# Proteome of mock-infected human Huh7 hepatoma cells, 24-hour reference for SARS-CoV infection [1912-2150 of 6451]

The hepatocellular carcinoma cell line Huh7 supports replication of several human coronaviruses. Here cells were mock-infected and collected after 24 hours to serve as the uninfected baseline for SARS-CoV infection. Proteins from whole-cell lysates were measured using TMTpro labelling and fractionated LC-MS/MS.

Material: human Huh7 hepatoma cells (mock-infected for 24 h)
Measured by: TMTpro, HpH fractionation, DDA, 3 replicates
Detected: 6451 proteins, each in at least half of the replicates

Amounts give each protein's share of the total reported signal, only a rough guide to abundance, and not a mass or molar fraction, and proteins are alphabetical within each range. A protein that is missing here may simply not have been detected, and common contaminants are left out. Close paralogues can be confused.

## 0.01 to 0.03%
ACTN2 (Alpha-actinin-2) [P35609]
ACTR1A (Alpha-centractin) [P61163]
ADI1 (Acireductone dioxygenase) [Q9BV57]
AGRN (Agrin) [O00468]
AIFM2 (Ferroptosis suppressor protein 1) [Q9BRQ8]
AK1 (Adenylate kinase isoenzyme 1) [P00568]
AKR1B1 (Aldo-keto reductase family 1 member B1) [P15121]
ALDH16A1 (Aldehyde dehydrogenase family 16 member A1) [Q8IZ83]
ALG2 (Alpha-1,3/1,6-mannosyltransferase ALG2) [Q9H553]
ALG5 (Dolichyl-phosphate beta-glucosyltransferase) [Q9Y673]
ANAPC7 (Anaphase-promoting complex subunit 7) [Q9UJX3]
ANKFY1 (Rabankyrin-5) [Q9P2R3]
ANO6 (Anoctamin-6) [Q4KMQ2]
AP3M1 (AP-3 complex subunit mu-1) [Q9Y2T2]
APLP2 (Amyloid beta precursor like protein 2) [Q06481]
ARHGAP18 (Rho GTPase-activating protein 18) [Q8N392]
ARMT1 (Damage-control phosphatase ARMT1) [Q9H993]
ATAD3A (ATPase family AAA domain-containing protein 3A) [Q9NVI7]
ATAD3B (ATPase family AAA domain-containing protein 3B) [Q5T9A4]
ATP2C1 (Calcium-transporting ATPase type 2C member 1) [P98194]
ATP5ME (ATP synthase F(0) complex subunit e, mitochondrial) [P56385]
ATP5MJ (ATP synthase F(0) complex subunit j, mitochondrial) [P56378]
ATP6V0A1 (V-type proton ATPase 116 kDa subunit a 1) [Q93050]
BPNT1 (3'(2'),5'-bisphosphate nucleotidase 1) [O95861]
CBR1 (Carbonyl reductase [NADPH] 1) [P16152]
CBX8 (Chromobox protein homolog 8) [Q9HC52]
CCDC6 (Coiled-coil domain-containing protein 6) [Q16204]
CDK5RAP3 (CDK5 regulatory subunit-associated protein 3) [Q96JB5]
CELF1 (CUGBP Elav-like family member 1) [Q92879]
CEP170 (Centrosomal protein of 170 kDa) [Q5SW79]
CETN2 (Centrin-2) [P41208]
CHID1 (Chitinase domain-containing protein 1) [Q9BWS9]
CHMP1A (Charged multivesicular body protein 1a) [Q9HD42]
CLASP2 (CLIP-associating protein 2) [O75122]
CLTB (Clathrin light chain B) [P09497]
CMSS1 (Protein CMSS1) [Q9BQ75]
CNOT3 (CCR4-NOT transcription complex subunit 3) [O75175]
CNPY3 (Protein canopy homolog 3) [Q9BT09]
COASY (Bifunctional coenzyme A synthase) [Q13057]
COG2 (Conserved oligomeric Golgi complex subunit 2) [Q14746]
COMT (Catechol O-methyltransferase) [P21964]
COPS6 (COP9 signalosome complex subunit 6) [Q7L5N1]
CP (Ceruloplasmin) [P00450]
CPM (Carboxypeptidase M) [P14384]
CPSF2 (Cleavage and polyadenylation specificity factor subunit 2) [Q9P2I0]
CSK (Tyrosine-protein kinase CSK) [P41240]
CSTF1 (Cleavage stimulation factor subunit 1) [Q05048]
CUL4A (Cullin-4A) [Q13619]
DCTN3 (Dynactin subunit 3) [O75935]
DDI2 (Protein DDI1 homolog 2) [Q5TDH0]
DECR2 (Peroxisomal 2,4-dienoyl-CoA reductase [(3E)-enoyl-CoA-producing]) [Q9NUI1]
DHX29 (ATP-dependent RNA helicase DHX29) [Q7Z478]
DNAJC2 (DnaJ homolog subfamily C member 2) [Q99543]
DPP9 (Dipeptidyl peptidase 9) [Q86TI2]
DRG2 (Developmentally-regulated GTP-binding protein 2) [P55039]
DUSP3 (Dual specificity protein phosphatase 3) [P51452]
EIF2B1 (Translation initiation factor eIF2B subunit alpha) [Q14232]
EIF2B2 (Translation initiation factor eIF2B subunit beta) [P49770]
ELP3 (Elongator complex protein 3) [Q9H9T3]
EMC2 (ER membrane protein complex subunit 2) [Q15006]
EPHX2 (Bifunctional epoxide hydrolase 2) [P34913]
EPS8 (Epidermal growth factor receptor kinase substrate 8) [Q12929]
EPS8L2 (Epidermal growth factor receptor kinase substrate 8-like protein 2) [Q9H6S3]
ERGIC3 (Endoplasmic reticulum-Golgi intermediate compartment protein 3) [Q9Y282]
ETFDH (Electron transfer flavoprotein-ubiquinone oxidoreductase, mitochondrial) [Q16134]
EXOSC5 (Exosome complex component RRP46) [Q9NQT4]
EXOSC7 (Exosome complex component RRP42) [Q15024]
FAF2 (FAS-associated factor 2) [Q96CS3]
FAH (Fumarylacetoacetase) [P16930]
FAM114A1 (Protein NOXP20) [Q8IWE2]
FASTKD5 (FAST kinase domain-containing protein 5, mitochondrial) [Q7L8L6]
FBXO2 (F-box only protein 2) [Q9UK22]
GALK1 (Galactokinase) [P51570]
GALNT7 (N-acetylgalactosaminyltransferase 7) [Q86SF2]
GAMT (Guanidinoacetate N-methyltransferase) [Q14353]
GAR1 (H/ACA ribonucleoprotein complex subunit 1) [Q9NY12]
GIGYF2 (GRB10-interacting GYF protein 2) [Q6Y7W6]
GNA11 (Guanine nucleotide-binding protein subunit alpha-11) [P29992]
GNA13 (Guanine nucleotide-binding protein subunit alpha-13) [Q14344]
GNE (Bifunctional UDP-N-acetylglucosamine 2-epimerase/N-acetylmannosamine kinase) [Q9Y223]
GNL2 (Nucleolar GTP-binding protein 2) [Q13823]
GPAA1 (GPI-anchor transamidase component GPAA1) [O43292]
GTF2E2 (Transcription initiation factor IIE subunit beta) [P29084]
HMOX2 (Heme oxygenase 2) [P30519]
HSDL1 (Inactive hydroxysteroid dehydrogenase-like protein 1) [Q3SXM5]
IDH3G (Isocitrate dehydrogenase [NAD] subunit gamma, mitochondrial) [P51553]
IGSF1 (Immunoglobulin superfamily member 1) [Q8N6C5]
INTS1 (Integrator complex subunit 1) [Q8N201]
IQSEC1 (IQ motif and SEC7 domain-containing protein 1) [Q6DN90]
IRF2BP2 (Interferon regulatory factor 2-binding protein 2) [Q7Z5L9]
ITPA (Inosine triphosphate pyrophosphatase) [Q9BY32]
KIF11 (Kinesin-like protein KIF11) [P52732]
KIF14 (Kinesin-like protein KIF14) [Q15058]
LAMP1 (Lysosome-associated membrane glycoprotein 1) [P11279]
LAMTOR1 (Ragulator complex protein LAMTOR1) [Q6IAA8]
LRBA (Lipopolysaccharide-responsive and beige-like anchor protein) [P50851]
LSR (Lipolysis-stimulated lipoprotein receptor) [Q86X29]
MAGT1 (Dolichyl-diphosphooligosaccharide--protein glycosyltransferase subunit MAGT1) [Q9H0U3]
MAN2B1 (Lysosomal alpha-mannosidase) [O00754]
MIPEP (Mitochondrial intermediate peptidase) [Q99797]
MON2 (Protein MON2 homolog) [Q7Z3U7]
MORF4L1 (Mortality factor 4-like protein 1) [Q9UBU8]
MRPL16 (Large ribosomal subunit protein uL16m) [Q9NX20]
MRPL27 (Large ribosomal subunit protein bL27m) [Q9P0M9]
MRPL3 (Large ribosomal subunit protein uL3m) [P09001]
MRPL38 (Large ribosomal subunit protein mL38) [Q96DV4]
MRPL39 (Large ribosomal subunit protein mL39) [Q9NYK5]
MRPL46 (Large ribosomal subunit protein mL46) [Q9H2W6]
MRPL47 (Large ribosomal subunit protein uL29m) [Q9HD33]
MRPS26 (Small ribosomal subunit protein mS26) [Q9BYN8]
MRPS31 (Small ribosomal subunit protein mS31) [Q92665]
MRPS6 (Small ribosomal subunit protein bS6m) [P82932]
MYG1 (MYG1 exonuclease) [Q9HB07]
NCOR1 (Nuclear receptor corepressor 1) [O75376]
NDUFA12 (NADH dehydrogenase [ubiquinone] 1 alpha subcomplex subunit 12) [Q9UI09]
NDUFAF1 (Complex I intermediate-associated protein 30, mitochondrial) [Q9Y375]
NDUFB10 (NADH dehydrogenase [ubiquinone] 1 beta subcomplex subunit 10) [O96000]
NDUFB6 (NADH dehydrogenase [ubiquinone] 1 beta subcomplex subunit 6) [O95139]
NDUFV2 (NADH dehydrogenase [ubiquinone] flavoprotein 2, mitochondrial) [P19404]
NELFB (Negative elongation factor B) [Q8WX92]
NEU1 (Sialidase-1) [Q99519]
NID1 (Nidogen-1) [P14543]
NIP7 (60S ribosome subunit biogenesis protein NIP7 homolog) [Q9Y221]
NME2 (Nucleoside diphosphate kinase B) [P22392]
NT5C3A (Cytosolic 5'-nucleotidase 3A) [Q9H0P0]
NT5DC1 (5'-nucleotidase domain-containing protein 1) [Q5TFE4]
NUP160 (Nuclear pore complex protein Nup160) [Q12769]
OTUB1 (Ubiquitin thioesterase OTUB1) [Q96FW1]
OXSR1 (Serine/threonine-protein kinase OSR1) [O95747]
PAH (Phenylalanine-4-hydroxylase) [P00439]
PAK1IP1 (p21-activated protein kinase-interacting protein 1) [Q9NWT1]
PAK4 (Serine/threonine-protein kinase PAK 4) [O96013]
PDPR (Pyruvate dehydrogenase phosphatase regulatory subunit, mitochondrial) [Q8NCN5]
PHF5A (PHD finger-like domain-containing protein 5A) [Q7RTV0]
PIGK (GPI-anchor transamidase) [Q92643]
POGLUT2 (Protein O-glucosyltransferase 2) [Q6UW63]
POLR2E (DNA-directed RNA polymerases I, II, and III subunit RPABC1) [P19388]
POLR3A (DNA-directed RNA polymerase III subunit RPC1) [O14802]
POLR3B (DNA-directed RNA polymerase III subunit RPC2) [Q9NW08]
PPIL4 (Peptidyl-prolyl cis-trans isomerase-like 4) [Q8WUA2]
PPP2R1B (Serine/threonine-protein phosphatase 2A 65 kDa regulatory subunit A beta isoform) [P30154]
PRKAG1 (5'-AMP-activated protein kinase subunit gamma-1) [P54619]
PRKAR1A (cAMP-dependent protein kinase type I-alpha regulatory subunit) [P10644]
PSME4 (Proteasome activator complex subunit 4) [Q14997]
PTPN2 (Tyrosine-protein phosphatase non-receptor type 2) [P17706]
PUM1 (Pumilio homolog 1) [Q14671]
PWP2 (Periodic tryptophan protein 2 homolog) [Q15269]
RAC1 (Ras-related C3 botulinum toxin substrate 1) [P63000]
RACGAP1 (Rac GTPase-activating protein 1) [Q9H0H5]
RALB (Ras-related protein Ral-B) [P11234]
RAP1B (Ras-related protein Rap-1b) [P61224]
RBBP7 (Histone-binding protein RBBP7) [Q16576]
RBM8A (RNA-binding protein 8A) [Q9Y5S9]
RER1 (Protein RER1) [O15258]
REXO4 (RNA exonuclease 4) [Q9GZR2]
RIDA (2-iminobutanoate/2-iminopropanoate deaminase) [P52758]
RPL7L1 (Ribosomal protein uL30-like) [Q6DKI1]
RPRD1B (Regulation of nuclear pre-mRNA domain-containing protein 1B) [Q9NQG5]
RPRD2 (Regulation of nuclear pre-mRNA domain-containing protein 2) [Q5VT52]
RPS28 (Small ribosomal subunit protein eS28) [P62857]
RUSF1 (RUS family member 1) [Q96GQ5]
SAR1B (Small COPII coat GTPase SAR1B) [Q9Y6B6]
SEC24A (Protein transport protein Sec24A) [O95486]
SEH1L (Nucleoporin SEH1) [Q96EE3]
SEPTIN11 (Septin-11) [Q9NVA2]
SERPING1 (Plasma protease C1 inhibitor) [P05155]
SH3TC1 (SH3 domain and tetratricopeptide repeat-containing protein 1) [Q8TE82]
SLC25A10 (Mitochondrial dicarboxylate carrier) [Q9UBX3]
SLC2A1 (Solute carrier family 2, facilitated glucose transporter member 1) [P11166]
SMARCB1 (SWI/SNF-related matrix-associated actin-dependent regulator of chromatin subfamily B member 1) [Q12824]
SMARCD1 (SWI/SNF-related matrix-associated actin-dependent regulator of chromatin subfamily D member 1) [Q96GM5]
SMPDL3B (Acid sphingomyelinase-like phosphodiesterase 3b) [Q92485]
SNAP29 (Synaptosomal-associated protein 29) [O95721]
SNX6 (Sorting nexin-6) [Q9UNH7]
SPTBN2 (Spectrin beta chain, non-erythrocytic 2) [O15020]
SQSTM1 (Sequestosome-1) [Q13501]
SUN1 (SUN domain-containing protein 1) [O94901]
SUPV3L1 (ATP-dependent RNA helicase SUPV3L1, mitochondrial) [Q8IYB8]
TBC1D5 (TBC1 domain family member 5) [Q92609]
TBL3 (Transducin beta-like protein 3) [Q12788]
TERF2IP (Telomeric repeat-binding factor 2-interacting protein 1) [Q9NYB0]
TFG (Protein TFG) [Q92734]
TFIP11 (Tuftelin-interacting protein 11) [Q9UBB9]
TLK2 (Serine/threonine-protein kinase tousled-like 2) [Q86UE8]
TMEM126A (Transmembrane protein 126A) [Q9H061]
TMF1 (TATA element modulatory factor) [P82094]
TMT1B (Thiol S-methyltransferase TMT1B) [Q6UX53]
TOR1AIP2 (Torsin-1A-interacting protein 2) [Q8NFQ8]
TRA2B (Transformer-2 protein homolog beta) [P62995]
TSG101 (Tumor susceptibility gene 101 protein) [Q99816]
TUBB4B (Tubulin beta-4B chain) [P68371]
TUBGCP2 (Gamma-tubulin complex component 2) [Q9BSJ2]
UBA5 (Ubiquitin-like modifier-activating enzyme 5) [Q9GZZ9]
UBE2K (Ubiquitin-conjugating enzyme E2 K) [P61086]
UCHL3 (Ubiquitin carboxyl-terminal hydrolase isozyme L3) [P15374]
UHRF1 (E3 ubiquitin-protein ligase UHRF1) [Q96T88]
UQCRQ (Cytochrome b-c1 complex subunit 8) [O14949]
VAMP3 (Vesicle-associated membrane protein 3) [Q15836]
VPS26A (Vacuolar protein sorting-associated protein 26A) [O75436]
WDHD1 (WD repeat and HMG-box DNA-binding protein 1) [O75717]
WDR43 (WD repeat-containing protein 43) [Q15061]
WDR5 (WD repeat-containing protein 5) [P61964]
XPNPEP3 (Xaa-Pro aminopeptidase 3) [Q9NQH7]
YIPF6 (Protein YIPF6) [Q96EC8]
ZMAT2 (Zinc finger matrin-type protein 2) [Q96NC0]
ZNF787 (Zinc finger protein 787) [Q6DD87]

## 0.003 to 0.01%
AKAP8 (A-kinase anchor protein 8) [O43823]
CCDC25 (Coiled-coil domain-containing protein 25) [Q86WR0]
CENPV (Centromere protein V) [Q7Z7K6]
COL14A1 (Collagen alpha-1(XIV) chain) [Q05707]
DDX50 (ATP-dependent RNA helicase DDX50) [Q9BQ39]
DHFR (Dihydrofolate reductase) [P00374]
DMAP1 (DNA methyltransferase 1-associated protein 1) [Q9NPF5]
EPB41 (Protein 4.1) [P11171]
EXOC4 (Exocyst complex component 4) [Q96A65]
FOXRED1 (FAD-dependent oxidoreductase domain-containing protein 1) [Q96CU9]
GRIPAP1 (GRIP1-associated protein 1) [Q4V328]
HGS (Hepatocyte growth factor-regulated tyrosine kinase substrate) [O14964]
ILK (Scaffold protein ILK) [Q13418]
IWS1 (Protein IWS1 homolog) [Q96ST2]
LGALS8 (Galectin-8) [O00214]
MTAP (S-methyl-5'-thioadenosine phosphorylase) [Q13126]
NAPG (Gamma-soluble NSF attachment protein) [Q99747]
NT5DC2 (5'-nucleotidase domain-containing protein 2) [Q9H857]
NUP35 (Nucleoporin NUP35) [Q8NFH5]
OSBPL9 (Oxysterol-binding protein-related protein 9) [Q96SU4]
OXA1L (Mitochondrial inner membrane protein OXA1L) [Q15070]
PATL1 (Protein PAT1 homolog 1) [Q86TB9]
PCID2 (PCI domain-containing protein 2) [Q5JVF3]
PPWD1 (Peptidylprolyl isomerase domain and WD repeat-containing protein 1) [Q96BP3]
RNF20 (E3 ubiquitin-protein ligase BRE1A) [Q5VTR2]
SLC38A2 (Sodium-coupled neutral amino acid symporter 2) [Q96QD8]
SMAP (Small acidic protein) [O00193]
SQOR (Sulfide:quinone oxidoreductase, mitochondrial) [Q9Y6N5]
TOM1 (Target of Myb1 membrane trafficking protein) [O60784]
TPM1 (Tropomyosin alpha-1 chain) [P09493]
WDR26 (WD repeat-containing protein 26) [Q9H7D7]
ZC3HC1 (Zinc finger C3HC-type protein 1) [Q86WB0]
ZNF207 (BUB3-interacting and GLEBS motif-containing protein ZNF207) [O43670]